# Oryza sativa SKP20 (SKP1-like protein 20) [Q651E8]

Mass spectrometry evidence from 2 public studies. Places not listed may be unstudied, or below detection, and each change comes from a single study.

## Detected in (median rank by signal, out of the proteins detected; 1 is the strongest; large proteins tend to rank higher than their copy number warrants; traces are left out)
• cultured cells  #560 of 1900 (1 study)
• seed  #3100 of 6000 (1 study)

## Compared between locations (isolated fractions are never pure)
• seed vs leaf, in Oryza sativa: 6.8-fold higher (n=3)